Proteome of human ML-2 acute myeloid leukemia cells (rows 1–276 of 5801)

ML-2 is a human acute myelomonocytic leukemia cell line with a KMT2A rearrangement, t(6;11), which fuses KMT2A to AFDN. KMT2A-rearranged leukemias depend on the fusion protein's transcriptional program, which can be targeted with Menin inhibitors. Whole-cell lysates of cultured cells were measured by label-free mass spectrometry.

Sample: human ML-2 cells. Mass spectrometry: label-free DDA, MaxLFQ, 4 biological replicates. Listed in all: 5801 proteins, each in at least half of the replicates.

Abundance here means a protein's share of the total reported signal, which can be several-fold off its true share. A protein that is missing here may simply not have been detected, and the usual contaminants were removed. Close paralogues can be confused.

ACTG1 (Actin, cytoplasmic 2) [P63261]: 14000 ppm; MPO (Myeloperoxidase) [P05164]: 12000 ppm; H2BC4/H2BC12/H2BC12L/… (Histone H2B type 1-C/E/F/G/I) [P62807]: 11000 ppm; EEF1A1/EEF1A1P5 (Elongation factor 1-alpha 1) [P68104]: 10000 ppm; GAPDH (Glyceraldehyde-3-phosphate dehydrogenase) [P04406]: 9800 ppm; PKM (Pyruvate kinase PKM) [P14618]: 9500 ppm; ENO1 (Alpha-enolase) [P06733]: 8600 ppm; H2AC18/H2AC20 (Histone H2A type 2-A) [Q6FI13]: 8400 ppm; HSP90AB1 (Heat shock protein HSP 90-beta) [P08238]: 8300 ppm; VIM (Vimentin) [P08670]: 7700 ppm; TUBA1B (Tubulin alpha-1B chain) [P68363]: 7300 ppm; H4C1 (Histone H4) [P62805]: 7300 ppm; P4HB (Protein disulfide-isomerase) [P07237]: 7100 ppm; TUBB (Tubulin beta chain) [P07437]: 7000 ppm; MYH9 (Myosin-9) [P35579]: 6700 ppm; FLNA (Filamin-A) [P21333]: 6500 ppm; CALR (Calreticulin) [P27797]: 6300 ppm; H1-2 (Histone H1.2) [P16403]: 5900 ppm; H3C15 (Histone H3.2) [Q71DI3]: 5900 ppm; LCP1 (Plastin-2) [P13796]: 5700 ppm; EEF2 (Elongation factor 2) [P13639]: 5600 ppm; HSPA8 (Heat shock cognate 71 kDa protein) [P11142]: 5400 ppm; HSPD1 (60 kDa heat shock protein, mitochondrial) [P10809]: 5300 ppm; ALDOA (Fructose-bisphosphate aldolase A) [P04075]: 5100 ppm; PRKDC (DNA-dependent protein kinase catalytic subunit) [P78527]: 5100 ppm.
HSP90B1 (Endoplasmin) [P14625]: 4700 ppm; TPI1 (Triosephosphate isomerase) [P60174]: 4400 ppm; ACTN4 (Alpha-actinin-4) [O43707]: 4100 ppm; HSP90AA1 (Heat shock protein HSP 90-alpha) [P07900]: 4100 ppm; HSPA5 (Endoplasmic reticulum chaperone BiP) [P11021]: 4000 ppm; HNRNPA2B1 (Heterogeneous nuclear ribonucleoproteins A2/B1) [P22626]: 3900 ppm; NCL (Nucleolin) [P19338]: 3900 ppm; HNRNPU (Heterogeneous nuclear ribonucleoprotein U) [Q00839]: 3600 ppm; ATP5F1B (ATP synthase F(1) complex subunit beta, mitochondrial) [P06576]: 3500 ppm; HSPA9 (Stress-70 protein, mitochondrial) [P38646]: 3300 ppm; PGK1 (Phosphoglycerate kinase 1) [P00558]: 3300 ppm; PPIA (Peptidyl-prolyl cis-trans isomerase A) [P62937]: 3300 ppm; AHNAK (Neuroblast differentiation-associated protein AHNAK) [Q09666]: 3200 ppm; FASN (Fatty acid synthase) [P49327]: 3100 ppm; PDIA3 (Protein disulfide-isomerase A3) [P30101]: 3000 ppm; HNRNPK (Heterogeneous nuclear ribonucleoprotein K) [P61978]: 2900 ppm; ATP5F1A (ATP synthase F(1) complex subunit alpha, mitochondrial) [P25705]: 2800 ppm; ANXA2/ANXA2P2 (Annexin A2) [P07355]: 2800 ppm; CFL1 (Cofilin-1) [P23528]: 2800 ppm; IQGAP1 (Ras GTPase-activating-like protein IQGAP1) [P46940]: 2700 ppm; CLTC (Clathrin heavy chain 1) [Q00610]: 2700 ppm; TLN1 (Talin-1) [Q9Y490]: 2700 ppm; H1-5 (Histone H1.5) [P16401]: 2700 ppm; CANX (Calnexin) [P27824]: 2600 ppm; FLNB (Filamin-B) [O75369]: 2600 ppm.
PFN1 (Profilin-1) [P07737]: 2500 ppm; TKT (Transketolase) [P29401]: 2500 ppm; LMNB1 (Lamin-B1) [P20700]: 2500 ppm; HNRNPA1 (Heterogeneous nuclear ribonucleoprotein A1) [P09651]: 2400 ppm; PRDX1 (Peroxiredoxin-1) [Q06830]: 2400 ppm; YWHAE (14-3-3 protein epsilon) [P62258]: 2400 ppm; NPM1 (Nucleophosmin) [P06748]: 2300 ppm; HNRNPM (Heterogeneous nuclear ribonucleoprotein M) [P52272]: 2300 ppm; MSN (Moesin) [P26038]: 2200 ppm; HNRNPH1 (Heterogeneous nuclear ribonucleoprotein H) [P31943]: 2200 ppm; LDHB (L-lactate dehydrogenase B chain) [P07195]: 2100 ppm; DHX9 (ATP-dependent RNA helicase A) [Q08211]: 2100 ppm; EIF4A1 (Eukaryotic initiation factor 4A-I) [P60842]: 2100 ppm; LGALS1 (Galectin-1) [P09382]: 2100 ppm; ARHGDIB (Rho GDP-dissociation inhibitor 2) [P52566]: 2000 ppm; MDH2 (Malate dehydrogenase, mitochondrial) [P40926]: 2000 ppm; HNRNPC (Heterogeneous nuclear ribonucleoproteins C1/C2) [P07910]: 2000 ppm; GANAB (Neutral alpha-glucosidase AB) [Q14697]: 2000 ppm; TUBB4B (Tubulin beta-4B chain) [P68371]: 1900 ppm; DDX5 (Probable ATP-dependent RNA helicase DDX5) [P17844]: 1900 ppm; HNRNPL (Heterogeneous nuclear ribonucleoprotein L) [P14866]: 1900 ppm; DYNC1H1 (Cytoplasmic dynein 1 heavy chain 1) [Q14204]: 1900 ppm; TRIM28 (Transcription intermediary factor 1-beta) [Q13263]: 1900 ppm; LRPPRC (Leucine-rich PPR motif-containing protein, mitochondrial) [P42704]: 1900 ppm; RAN (GTP-binding nuclear protein Ran) [P62826]: 1800 ppm.
RPS27A (Ubiquitin-ribosomal protein eS31 fusion protein) [P62979]: 1800 ppm; HMGB1/HMGB1P1 (High mobility group protein B1) [P09429]: 1800 ppm; XRCC6 (X-ray repair cross-complementing protein 6) [P12956]: 1800 ppm; HADHA (Trifunctional enzyme subunit alpha, mitochondrial) [P40939]: 1800 ppm; ERP29 (Endoplasmic reticulum resident protein 29) [P30040]: 1700 ppm; RNH1 (Ribonuclease inhibitor) [P13489]: 1700 ppm; GCN1 (Stalled ribosome sensor GCN1) [Q92616]: 1700 ppm; HSPH1 (Heat shock protein 105 kDa) [Q92598]: 1700 ppm; RPS4X (Small ribosomal subunit protein eS4, X isoform) [P62701]: 1700 ppm; PA2G4 (Proliferation-associated protein 2G4) [Q9UQ80]: 1700 ppm; PCBP1 (Poly(rC)-binding protein 1) [Q15365]: 1700 ppm; EIF5A/EIF5AL1 (Eukaryotic translation initiation factor 5A-1) [P63241]: 1600 ppm; GSN (Gelsolin) [P06396]: 1600 ppm; PPIB (Peptidyl-prolyl cis-trans isomerase B) [P23284]: 1600 ppm; XRCC5 (X-ray repair cross-complementing protein 5) [P13010]: 1600 ppm; EEF1G (Elongation factor 1-gamma) [P26641]: 1600 ppm; CAT (Catalase) [P04040]: 1600 ppm; RPS3A (Small ribosomal subunit protein eS1) [P61247]: 1600 ppm; IDH2 (Isocitrate dehydrogenase [NADP], mitochondrial) [P48735]: 1600 ppm; UBA1 (Ubiquitin-like modifier-activating enzyme 1) [P22314]: 1600 ppm; RPN1 (Dolichyl-diphosphooligosaccharide--protein glycosyltransferase subunit 1) [P04843]: 1500 ppm; SHMT2 (Serine hydroxymethyltransferase, mitochondrial) [P34897]: 1500 ppm; PHB1 (Prohibitin 1) [P35232]: 1500 ppm; RPS3 (Small ribosomal subunit protein uS3) [P23396]: 1500 ppm; PTBP1 (Polypyrimidine tract-binding protein 1) [P26599]: 1500 ppm.
LMNA (Prelamin-A/C) [P02545]: 1500 ppm; RPL3 (Large ribosomal subunit protein uL3) [P39023]: 1500 ppm; STIP1 (Stress-induced-phosphoprotein 1) [P31948]: 1500 ppm; TXN (Thioredoxin) [P10599]: 1500 ppm; KPNB1 (Importin subunit beta-1) [Q14974]: 1500 ppm; MTHFD1 (C-1-tetrahydrofolate synthase, cytoplasmic) [P11586]: 1500 ppm; VCP (Transitional endoplasmic reticulum ATPase) [P55072]: 1500 ppm; YWHAZ (14-3-3 protein zeta/delta) [P63104]: 1500 ppm; ACTN1 (Alpha-actinin-1) [P12814]: 1400 ppm; CCT2 (T-complex protein 1 subunit beta) [P78371]: 1400 ppm; TPM3 (Tropomyosin alpha-3 chain) [P06753]: 1400 ppm; TMSB4X (Thymosin beta-4) [P62328]: 1400 ppm; HSPA1A (Heat shock 70 kDa protein 1A) [V9GZ37]: 1400 ppm; SLC25A6 (ADP/ATP translocase 3) [P12236]: 1400 ppm; ETFA (Electron transfer flavoprotein subunit alpha, mitochondrial) [P13804]: 1400 ppm; HNRNPR (Heterogeneous nuclear ribonucleoprotein R) [O43390]: 1400 ppm; ACLY (ATP-citrate synthase) [P53396]: 1400 ppm; CAPG (Macrophage-capping protein) [P40121]: 1400 ppm; TUFM (Elongation factor Tu, mitochondrial) [P49411]: 1400 ppm; PLEC (Plectin) [Q15149]: 1400 ppm; DDX39B (Spliceosome RNA helicase DDX39B) [Q13838]: 1300 ppm; SNRNP200 (U5 small nuclear ribonucleoprotein 200 kDa helicase) [O75643]: 1300 ppm; MCM6 (DNA replication licensing factor MCM6) [Q14566]: 1300 ppm; MCM3 (DNA replication licensing factor MCM3) [P25205]: 1300 ppm; PARP1 (Poly [ADP-ribose] polymerase 1) [P09874]: 1300 ppm.
TALDO1 (Transaldolase) [P37837]: 1300 ppm; CTSG (Cathepsin G) [P08311]: 1300 ppm; CLIC1 (Chloride intracellular channel protein 1) [O00299]: 1300 ppm; FKBP4 (Peptidyl-prolyl cis-trans isomerase FKBP4) [Q02790]: 1300 ppm; LDHA (L-lactate dehydrogenase A chain) [P00338]: 1300 ppm; PGAM1 (Phosphoglycerate mutase 1) [P18669]: 1300 ppm; CSE1L (Exportin-2) [P55060]: 1300 ppm; HNRNPA3 (Heterogeneous nuclear ribonucleoprotein A3) [P51991]: 1300 ppm; RPL6 (Large ribosomal subunit protein eL6) [Q02878]: 1200 ppm; KHSRP (Far upstream element-binding protein 2) [Q92945]: 1200 ppm; SET (Protein SET) [Q01105]: 1200 ppm; PABPC1 (Polyadenylate-binding protein 1) [P11940]: 1200 ppm; HNRNPD (Heterogeneous nuclear ribonucleoprotein D0) [Q14103]: 1200 ppm; PGD (6-phosphogluconate dehydrogenase, decarboxylating) [P52209]: 1200 ppm; PRDX3 (Thioredoxin-dependent peroxide reductase, mitochondrial) [P30048]: 1200 ppm; SFPQ (Splicing factor, proline- and glutamine-rich) [P23246]: 1200 ppm; IMMT (MICOS complex subunit MIC60) [Q16891]: 1200 ppm; PDIA6 (Protein disulfide-isomerase A6) [Q15084]: 1200 ppm; RPLP2 (Large ribosomal subunit protein P2) [P05387]: 1200 ppm; PDIA4 (Protein disulfide-isomerase A4) [P13667]: 1200 ppm; RPL7A (Large ribosomal subunit protein eL8) [P62424]: 1200 ppm; PARK7 (Parkinson disease protein 7) [Q99497]: 1200 ppm; PTPN6 (Tyrosine-protein phosphatase non-receptor type 6) [P29350]: 1200 ppm; NNT (NAD(P) transhydrogenase, mitochondrial) [Q13423]: 1200 ppm; TAGLN2 (Transgelin-2) [P37802]: 1200 ppm.
EPRS1 (Bifunctional glutamate/proline--tRNA ligase) [P07814]: 1100 ppm; GPI (Glucose-6-phosphate isomerase) [P06744]: 1100 ppm; RPS2 (Small ribosomal subunit protein uS5) [P15880]: 1100 ppm; SERBP1 (SERPINE1 mRNA-binding protein 1) [Q8NC51]: 1100 ppm; RACK1 (Small ribosomal subunit protein RACK1) [P63244]: 1100 ppm; MATR3 (Matrin-3) [A8MXP9]: 1100 ppm; ATP1A1 (Sodium/potassium-transporting ATPase subunit alpha-1) [P05023]: 1100 ppm; AARS1 (Alanine--tRNA ligase, cytoplasmic) [P49588]: 1100 ppm; HMGB2 (High mobility group protein B2) [P26583]: 1100 ppm; PYGL (Glycogen phosphorylase, liver form) [P06737]: 1100 ppm; IPO5 (Importin-5) [O00410]: 1100 ppm; CORO1A (Coronin-1A) [P31146]: 1100 ppm; ACTC1/ACTA1 (Actin, alpha cardiac muscle 1) [P68032]: 1100 ppm; PHGDH (D-3-phosphoglycerate dehydrogenase) [O43175]: 1100 ppm; ILF3 (Interleukin enhancer-binding factor 3) [Q12906]: 1100 ppm; LYZ (Lysozyme C) [P61626]: 1100 ppm; CCT4 (T-complex protein 1 subunit delta) [P50991]: 1100 ppm; H2AZ2/H2AZ1 (Histone H2A.V) [Q71UI9]: 1100 ppm; SYNCRIP (Heterogeneous nuclear ribonucleoprotein Q) [O60506]: 1100 ppm; MCM7 (DNA replication licensing factor MCM7) [P33993]: 1100 ppm; RPL4 (Large ribosomal subunit protein uL4) [P36578]: 1100 ppm; NME2 (Nucleoside diphosphate kinase B) [P22392]: 1000 ppm; EIF3A (Eukaryotic translation initiation factor 3 subunit A) [Q14152]: 1000 ppm; SOD1 (Superoxide dismutase [Cu-Zn]) [P00441]: 1000 ppm; RPS5 (Small ribosomal subunit protein uS7) [P46782]: 1000 ppm.
PPP2R1A (Serine/threonine-protein phosphatase 2A 65 kDa regulatory subunit A alpha isoform) [P30153]: 1000 ppm; PTGES3 (Prostaglandin E synthase 3) [Q15185]: 1000 ppm; RPLP0/RPLP0P6 (Large ribosomal subunit protein uL10) [P05388]: 1000 ppm; RPSA (Small ribosomal subunit protein uS2) [P08865]: 1000 ppm; SND1 (Staphylococcal nuclease domain-containing protein 1) [Q7KZF4]: 1000 ppm; NONO (Non-POU domain-containing octamer-binding protein) [Q15233]: 1000 ppm; RPL10A (Large ribosomal subunit protein uL1) [P62906]: 1000 ppm; RPL7 (Large ribosomal subunit protein uL30) [P18124]: 1000 ppm; MYL6 (Myosin light polypeptide 6) [P60660]: 1000 ppm; EEF1D (Elongation factor 1-delta) [P29692]: 990 ppm; GSTP1 (Glutathione S-transferase P) [P09211]: 990 ppm; ANP32A (Acidic leucine-rich nuclear phosphoprotein 32 family member A) [P39687]: 990 ppm; VDAC1 (Non-selective voltage-gated ion channel VDAC1) [P21796]: 990 ppm; PSME1 (Proteasome activator complex subunit 1) [Q06323]: 980 ppm; PRPF8 (Pre-mRNA-processing-splicing factor 8) [Q6P2Q9]: 970 ppm; ATIC (Bifunctional purine biosynthesis protein ATIC) [P31939]: 970 ppm; ACTR3 (Actin-related protein 3) [P61158]: 970 ppm; TMPO (Lamina-associated polypeptide 2, isoform alpha) [P42166]: 960 ppm; HSPB1 (Heat shock protein beta-1) [P04792]: 950 ppm; PRKCSH (Glucosidase 2 subunit beta) [P14314]: 950 ppm; PHB2 (Prohibitin-2) [Q99623]: 950 ppm; DDX21 (Nucleolar RNA helicase 2) [Q9NR30]: 950 ppm; IMPDH2 (Inosine-5'-monophosphate dehydrogenase 2) [P12268]: 950 ppm; TOP2B (DNA topoisomerase 2-beta) [Q02880]: 940 ppm; SF3B1 (Splicing factor 3B subunit 1) [O75533]: 940 ppm.
CCT8 (T-complex protein 1 subunit theta) [P50990]: 940 ppm; MOB4 (MOB-like protein phocein) [Q9Y3A3]: 940 ppm; MACROH2A1 (Core histone macro-H2A.1) [O75367]: 930 ppm; RPL8 (Large ribosomal subunit protein uL2) [P62917]: 930 ppm; RPL11 (Large ribosomal subunit protein uL5) [P62913]: 930 ppm; HSPA4 (Heat shock 70 kDa protein 4) [P34932]: 920 ppm; PTMA (Prothymosin alpha) [P06454]: 910 ppm; HADHB (Trifunctional enzyme subunit beta, mitochondrial) [P55084]: 910 ppm; MCM4 (DNA replication licensing factor MCM4) [P33991]: 910 ppm; PRTN3 (Myeloblastin) [P24158]: 890 ppm; RPL12 (Large ribosomal subunit protein uL11) [P30050]: 880 ppm; RAC2 (Ras-related C3 botulinum toxin substrate 2) [P15153]: 880 ppm; NUP210 (Nuclear pore membrane glycoprotein 210) [Q8TEM1]: 870 ppm; UQCRC2 (Cytochrome b-c1 complex subunit 2, mitochondrial) [P22695]: 870 ppm; WDR1 (WD repeat-containing protein 1) [O75083]: 870 ppm; ATP2A2 (Sarcoplasmic/endoplasmic reticulum calcium ATPase 2) [P16615]: 870 ppm; YWHAG (14-3-3 protein gamma) [P61981]: 860 ppm; RPL15 (Large ribosomal subunit protein eL15) [P61313]: 860 ppm; MCM5 (DNA replication licensing factor MCM5) [P33992]: 860 ppm; GDI2 (Rab GDP dissociation inhibitor beta) [P50395]: 850 ppm; CAD (Multifunctional protein CAD) [P27708]: 850 ppm; STMN1 (Stathmin) [P16949]: 850 ppm; FH (Fumarate hydratase, mitochondrial) [P07954]: 840 ppm; DDX3X (ATP-dependent RNA helicase DDX3X) [O00571]: 830 ppm; DDX17 (Probable ATP-dependent RNA helicase DDX17) [Q92841]: 820 ppm.
HNRNPA0 (Heterogeneous nuclear ribonucleoprotein A0) [Q13151]: 820 ppm; ITGB2 (Integrin beta-2) [P05107]: 810 ppm; NAP1L1 (Nucleosome assembly protein 1-like 1) [P55209]: 810 ppm; CAND1 (Cullin-associated NEDD8-dissociated protein 1) [Q86VP6]: 810 ppm; EIF4G1 (Eukaryotic translation initiation factor 4 gamma 1) [Q04637]: 810 ppm; DARS1 (Aspartate--tRNA ligase, cytoplasmic) [P14868]: 810 ppm; IDH1 (Isocitrate dehydrogenase [NADP] cytoplasmic) [O75874]: 800 ppm; DUT (Deoxyuridine 5'-triphosphate nucleotidohydrolase, mitochondrial) [P33316]: 800 ppm; TPR (Nucleoprotein TPR) [P12270]: 800 ppm; MCM2 (DNA replication licensing factor MCM2) [P49736]: 790 ppm; RPS19 (Small ribosomal subunit protein eS19) [P39019]: 790 ppm; PCBP2 (Poly(rC)-binding protein 2) [Q15366]: 780 ppm; YWHAB (14-3-3 protein beta/alpha) [P31946]: 780 ppm; CCT3 (T-complex protein 1 subunit gamma) [P49368]: 780 ppm; PEBP1 (Phosphatidylethanolamine-binding protein 1) [P30086]: 780 ppm; UBE2N (Ubiquitin-conjugating enzyme E2 N) [P61088]: 770 ppm; VDAC2 (Non-selective voltage-gated ion channel VDAC2) [P45880]: 770 ppm; BANF1 (Barrier-to-autointegration factor) [O75531]: 770 ppm; SLC25A3 (Solute carrier family 25 member 3) [Q00325]: 770 ppm; CDC42 (Cell division control protein 42 homolog) [P60953]: 770 ppm; NUMA1 (Nuclear mitotic apparatus protein 1) [Q14980]: 760 ppm; EFTUD2 (116 kDa U5 small nuclear ribonucleoprotein component) [Q15029]: 760 ppm; FEN1 (Flap endonuclease 1) [P39748]: 760 ppm; RHOA (Transforming protein RhoA) [P61586]: 760 ppm; RBBP4 (Histone-binding protein RBBP4) [Q09028]: 750 ppm.
RPS9 (Small ribosomal subunit protein uS4) [P46781]: 750 ppm; MAN2B1 (Lysosomal alpha-mannosidase) [O00754]: 750 ppm; CCT5 (T-complex protein 1 subunit epsilon) [P48643]: 750 ppm; ACO2 (Aconitate hydratase, mitochondrial) [Q99798]: 750 ppm; RPS18 (Small ribosomal subunit protein uS13) [P62269]: 740 ppm; SF3B3 (Splicing factor 3B subunit 3) [Q15393]: 740 ppm; ANXA6 (Annexin) [E5RK69]: 740 ppm; GLUD1 (Glutamate dehydrogenase 1, mitochondrial) [P00367]: 730 ppm; AHCY (Adenosylhomocysteinase) [P23526]: 730 ppm; IARS1 (Isoleucine--tRNA ligase, cytoplasmic) [P41252]: 730 ppm; PDCD6IP (Programmed cell death 6-interacting protein) [Q8WUM4]: 730 ppm; VARS1 (Valine--tRNA ligase) [P26640]: 730 ppm; PCNA (Proliferating cell nuclear antigen) [P12004]: 730 ppm; GNAI2 (Guanine nucleotide-binding protein G(i) subunit alpha-2) [P04899]: 720 ppm; PRDX6 (Peroxiredoxin-6) [P30041]: 720 ppm; ARF1 (ADP-ribosylation factor 1) [P84077]: 720 ppm; SSB (Lupus La protein) [P05455]: 720 ppm; SUPT16H (FACT complex subunit SPT16) [Q9Y5B9]: 720 ppm; RPS13 (Small ribosomal subunit protein uS15) [P62277]: 710 ppm; SRSF1 (Serine/arginine-rich splicing factor 1) [Q07955]: 710 ppm; PAICS (Bifunctional phosphoribosylaminoimidazole carboxylase/phosphoribosylaminoimidazole succinocarboxamide synthetase) [P22234]: 710 ppm; RPL17 (Large ribosomal subunit protein uL22) [P18621]: 710 ppm; RBBP7 (Histone-binding protein RBBP7) [Q16576]: 710 ppm; GART (Trifunctional purine biosynthetic protein adenosine-3) [P22102]: 700 ppm; RPS14 (Small ribosomal subunit protein uS11) [P62263]: 700 ppm.
MKI67 (Proliferation marker protein Ki-67) [P46013]: 700 ppm.

Myeloperoxidase is among the most abundant proteins, close behind actin. Vimentin, filamins and histones are also prominent.